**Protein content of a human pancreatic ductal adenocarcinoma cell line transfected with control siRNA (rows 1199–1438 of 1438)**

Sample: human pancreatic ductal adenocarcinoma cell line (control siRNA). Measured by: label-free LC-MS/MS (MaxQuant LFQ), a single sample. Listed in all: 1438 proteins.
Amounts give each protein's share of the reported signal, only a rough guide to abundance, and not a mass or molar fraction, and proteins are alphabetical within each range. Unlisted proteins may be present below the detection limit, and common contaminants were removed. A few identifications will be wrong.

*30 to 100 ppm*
ATP-binding cassette sub-family F member 2 (ABCF2); Abl interactor 1 (ABI1); Acetyl-CoA acetyltransferase, cytosolic (ACAT2); Actin-like protein 6A (ACTL6A); Alpha-adducin (ADD1); Apoptosis-inducing factor 1, mitochondrial (AIFM1); 4-trimethylaminobutyraldehyde dehydrogenase (ALDH9A1); Rho guanine nucleotide exchange factor 16 (ARHGEF16); Branched-chain-amino-acid aminotransferase, mitochondrial (BCAT2); BH3-interacting domain death agonist (BID); Cell adhesion molecule CEACAM1 (CEACAM1); Clathrin interactor 1 (CLINT1).
Clathrin light chain A (CLTA); COP9 signalosome complex subunit 2 (COPS2); Cytochrome c oxidase subunit 6B1 (COX6B1); Cleavage and polyadenylation specificity factor subunit 7 (CPSF7); Cyclic AMP-responsive element-binding protein 1 (CREB1/ATF1); Cullin-4B (CUL4B/CUL4A); H/ACA ribonucleoprotein complex subunit DKC1 (DKC1); DnaJ homolog subfamily C member 7 (DNAJC7); Aspartyl aminopeptidase (DNPEP); 116 kDa U5 small nuclear ribonucleoprotein component (EFTUD2); Endoplasmic reticulum resident protein 29 (ERP29); Peptidyl-prolyl cis-trans isomerase FKBP3 (FKBP3).
Gamma-aminobutyric acid receptor-associated protein-like 2 (GABARAPL2); PDZ domain-containing protein GIPC1 (GIPC1); Golgi apparatus protein 1 (GLG1); Glomulin (GLMN); GDP-mannose 4,6 dehydratase (GMDS); Guanine nucleotide-binding protein G(i) subunit alpha-3 (GNAI3); Guanine nucleotide-binding protein-like 3 (GNL3); Golgi phosphoprotein 3 (GOLPH3); COP9 signalosome complex subunit 1 (GPS1); Glutathione peroxidase 1 (GPX1); G-rich sequence factor 1 (GRSF1); Histone deacetylase 2 (HDAC2/HDAC1).
Heterogeneous nuclear ribonucleoprotein H2 (HNRNPH2); Interleukin-18 (IL18); MICOS complex subunit MIC60 (IMMT); KRR1 small subunit processome component homolog (KRR1); La-related protein 1 (LARP1); Galectin-9 (LGALS9); Lipolysis-stimulated lipoprotein receptor (LSR); DNA replication licensing factor MCM6 (MCM6); MTOR-associated protein MEAK7 (MEAK7); MOB kinase activator 1B (MOB1B/MOB1A); Helicase MOV-10 (MOV10); Large ribosomal subunit protein uL11m (MRPL11).
Small ribosomal subunit protein mS22 (MRPS22); Small ribosomal subunit protein uS7m (MRPS7); Interferon-induced GTP-binding protein Mx1 (MX1); Gamma-soluble NSF attachment protein (NAPG); NAD(P)H-hydrate epimerase (NAXE); Glycylpeptide N-tetradecanoyltransferase 1 (NMT1); Vesicle-fusing ATPase (NSF); 5'-nucleotidase domain-containing protein 1 (NT5DC1); NudC domain-containing protein 1 (NUDCD1); Nuclear pore complex protein Nup85 (NUP85); Dynamin-like GTPase OPA1, mitochondrial (OPA1); Phosphoenolpyruvate carboxykinase [GTP], mitochondrial (PCK2).
1-phosphatidylinositol 4,5-bisphosphate phosphodiesterase beta-3 (PLCB3); Plexin-B2 (PLXNB2); GDP-fucose protein O-fucosyltransferase 1 (POFUT1); Pre-mRNA-processing factor 40 homolog A (PRPF40A); 26S proteasome non-ATPase regulatory subunit 9 (PSMD9); Ribosomal protein uL30-like (RPL7L1); Serine--tRNA ligase, cytoplasmic (SARS1); Translocation protein SEC63 homolog (SEC63); Large neutral amino acids transporter small subunit 1 (SLC7A5); Small acidic protein (SMAP); Structural maintenance of chromosomes protein 1A (SMC1A); Structural maintenance of chromosomes protein 3 (SMC3).
Synaptosomal-associated protein 23 (SNAP23); Small nuclear ribonucleoprotein F (SNRPF); Sorting nexin-2 (SNX2); Signal peptidase complex subunit 2 (SPCS2); Signal recognition particle subunit SRP68 (SRP68); Serine/arginine repetitive matrix protein 1 (SRRM1); Signal transducer and activator of transcription 3 (STAT3); E3 ubiquitin-protein ligase CHIP (STUB1); Protein SGT1 homolog (SUGT1); Triokinase/FMN cyclase (TKFC); Tumor necrosis factor alpha-induced protein 2 (TNFAIP2); Alpha-taxilin (TXLNA).
Ubiquitin carboxyl-terminal hydrolase 7 (USP7); BUB3-interacting and GLEBS motif-containing protein ZNF207 (ZNF207).

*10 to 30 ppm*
Medium-chain specific acyl-CoA dehydrogenase, mitochondrial (ACADM); Cytoplasmic aconitate hydratase (ACO1); Acyl-coenzyme A thioesterase 2, mitochondrial (ACOT2/ACOT1); Adipogenesis regulatory factor (ADIRF); Activity-dependent neuroprotector homeobox protein (ADNP); Alkyldihydroxyacetonephosphate synthase, peroxisomal (AGPS); S-adenosylhomocysteine hydrolase-like protein 1 (AHCYL1/AHCYL2); AP-1 complex subunit beta-1 (AP1B1).
Rho guanine nucleotide exchange factor 2 (ARHGEF2); Ubiquitin-like-conjugating enzyme ATG3 (ATG3); V-type proton ATPase subunit C 1 (ATP6V1C1); V-type proton ATPase subunit F (ATP6V1F); Ataxin-10 (ATXN10); BAR/IMD domain-containing adapter protein 2-like 1 (BAIAP2L1); Protein BUD31 homolog (BUD31); Caldesmon (CALD1).
Catalase (CAT); CDGSH iron-sulfur domain-containing protein 1 (CISD1); CCR4-NOT transcription complex subunit 9 (CNOT9); Coronin-7 (CORO7/PAM16); Beta/gamma crystallin domain-containing protein 1 (CRYBG1); Putative hydrolase DDAH2 (DDAH2); ATP-dependent RNA helicase DDX39A (DDX39A); Disco-interacting protein 2 homolog B (DIP2B).
DnaJ homolog subfamily B member 6 (DNAJB6/DNAJB2/DNAJB8); DnaJ homolog subfamily C member 11 (DNAJC11); Cytoplasmic dynein 1 light intermediate chain 2 (DYNC1LI2); Dynein light chain Tctex-type 1 (DYNLT1); Enhancer of mRNA-decapping protein 4 (EDC4); Early endosome antigen 1 (EEA1); EH domain-binding protein 1-like protein 1 (EHBP1L1); Eukaryotic initiation factor 4A-II (EIF4A2).
Eukaryotic translation initiation factor 4 gamma 2 (EIF4G2); Endoplasmic reticulum membrane protein complex subunit 7 (EMC7); Enolase-phosphatase E1 (ENOPH1); Epsin-1 (EPN1/EPN3); Epidermal growth factor receptor kinase substrate 8-like protein 2 (EPS8L2); Extended synaptotagmin-2 (ESYT2); Polypeptide N-acetylgalactosaminyltransferase 2 (GALNT2); GTPase-activating protein and VPS9 domain-containing protein 1 (GAPVD1).
Glutamate--cysteine ligase catalytic subunit (GCLC); ATPase GET3 (GET3); Guanine nucleotide-binding protein G(s) subunit alpha isoforms XLas (GNAS); Phospholipid hydroperoxide glutathione peroxidase GPX4 (GPX4); Glutathione reductase, mitochondrial (GSR); Transcription initiation factor IIB (GTF2B); HBS1-like protein (HBS1L); HEAT repeat-containing protein 1 (HEATR1).
Non-histone chromosomal protein HMG-14 (HMGN1); Heme oxygenase 2 (HMOX2); Hsp70-binding protein 1 (HSPBP1); Interferon-induced helicase C domain-containing protein 1 (IFIH1); Inverted formin-2 (INF2); Interferon regulatory factor 2-binding protein 2 (IRF2BP2/IRF2BPL); Chromosome-associated kinesin KIF4B (KIF4B/KIF4A); Kinesin light chain 1 (KLC1).
LEM domain-containing protein 2 (LEMD2); Volume-regulated anion channel subunit LRRC8A (LRRC8A); Luc7-like protein 3 (LUC7L3); DNA replication licensing factor MCM5 (MCM5); Protein MIX23 (MIX23); Myosin phosphatase Rho-interacting protein (MPRIP); Large ribosomal subunit protein mL37 (MRPL37); Large ribosomal subunit protein uL4m (MRPL4).
Small ribosomal subunit protein uS9m (MRPS9); Myb-binding protein 1A (MYBBP1A); c-Myc-binding protein (MYCBP); BOS complex subunit NCLN (NCLN); NADH-ubiquinone oxidoreductase 75 kDa subunit, mitochondrial (NDUFS1); NADH dehydrogenase [ubiquinone] iron-sulfur protein 8, mitochondrial (NDUFS8); NHS-like protein 3 (NHSL3); MKI67 FHA domain-interacting nucleolar phosphoprotein (NIFK).
Neuroplastin (NPTN); FMR1-interacting protein NUFIP2 (NUFIP2); Nuclear pore complex protein Nup133 (NUP133); Nuclear pore complex protein Nup205 (NUP205); Nuclear pore glycoprotein p62 (NUP62); Nucleoredoxin (NXN); Oxysterol-binding protein 1 (OSBP); Osteoclast-stimulating factor 1 (OSTF1).
Succinyl-CoA:3-ketoacid coenzyme A transferase 1, mitochondrial (OXCT1); Protein mono-ADP-ribosyltransferase PARP9 (PARP9); Lymphokine-activated killer T-cell-originated protein kinase (PBK); Pescadillo homolog (PES1); Glycerol-3-phosphate phosphatase (PGP); Serine/threonine-protein kinase N2 (PKN2); Multifunctional procollagen lysine hydroxylase and glycosyltransferase LH3 (PLOD3); DNA-directed RNA polymerases I and III subunit RPAC1 (POLR1C).
Amidophosphoribosyltransferase (PPAT); Serine/threonine-protein phosphatase 6 regulatory subunit 3 (PPP6R3); Prolyl endopeptidase (PREP); Pre-mRNA-processing factor 6 (PRPF6); Ribose-phosphate pyrophosphokinase 1 (PRPS1); Proteasome subunit beta type-3 (PSMB3); Prostaglandin G/H synthase 2 (PTGS2); Transcriptional regulator protein Pur-beta (PURB).
Geranylgeranyl transferase type-2 subunit alpha (RABGGTA); Double-strand-break repair protein rad21 homolog (RAD21); Ankycorbin (RAI14); Ran-binding protein 3 (RANBP3); RNA-binding protein 12 (RBM12); Splicing factor 45 (RBM17); Reticulocalbin-2 (RCN2); Retinol dehydrogenase 13 (RDH13).
Radixin (RDX); Transcription factor p65 (RELA); Replication factor C subunit 4 (RFC4); E3 ubiquitin-protein ligase RNF114 (RNF114); RNA-binding protein with serine-rich domain 1 (RNPS1); Replication protein A 70 kDa DNA-binding subunit (RPA1); Phosphatidylinositol-3-phosphatase SAC1 (SACM1L); Spliceosome associated factor 3, U4/U6 recycling protein (SART3).
Protein SCAF11 (SCAF11); Septin-10 (SEPTIN10); Splicing factor 3B subunit 5 (SF3B5); SH3 domain-binding protein 1 (SH3BP1/BARGIN); Mitochondrial glutamate carrier 1 (SLC25A22); Sodium-coupled neutral amino acid symporter 1 (SLC38A1); Schlafen family member 5 (SLFN5); SAFB-like transcription modulator (SLTM).
SWI/SNF-related matrix-associated actin-dependent regulator of chromatin subfamily B member 1 (SMARCB1); Structural maintenance of chromosomes protein 2 (SMC2); Sepiapterin reductase (SPR); Translocon-associated protein subunit alpha (SSR1); Dolichyl-diphosphooligosaccharide--protein glycosyltransferase subunit STT3B (STT3B); Tapasin-related protein (TAPBPL); Tubulin-folding cofactor B (TBCB); THUMP domain-containing protein 1 (THUMPD1).
Mitochondrial import inner membrane translocase subunit TIM44 (TIMM44); Tight junction protein 2 (TJP2); Ubiquitin-like modifier-activating enzyme 7 (UBA7); Protein unc-45 homolog A (UNC45A); Ubiquitin carboxyl-terminal hydrolase 39 (USP39); Ubiquitin carboxyl-terminal hydrolase 9X (USP9X/USP9Y); Synaptic vesicle membrane protein VAT-1 homolog (VAT1); Exportin-T (XPOT).
YLP motif-containing protein 1 (YLPM1); Zinc finger protein ZPR1 (ZPR1).

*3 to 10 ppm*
Ankyrin repeat domain-containing protein 17 (ANKRD17/ANKHD1); Arf-GAP with Rho-GAP domain, ANK repeat and PH domain-containing protein 1 (ARAP1); Coiled-coil domain-containing protein 124 (CCDC124); Claudin-1 (CLDN1); ATP-dependent RNA helicase DDX1 (DDX1); Exosome complex exonuclease RRP44 (DIS3); Elongator complex protein 1 (ELP1); Protein FAM98B (FAM98B); Interferon regulatory factor 2-binding protein 1 (IRF2BP1); Laminin subunit beta-3 (LAMB3); Nck-associated protein 1 (NCKAP1); Sister chromatid cohesion protein PDS5 homolog A (PDS5A); Protein transport protein Sec23B (SEC23B); Endophilin-B1 (SH3GLB1); Syntaxin-binding protein 2 (STXBP2); TNFAIP3-interacting protein 1 (TNIP1).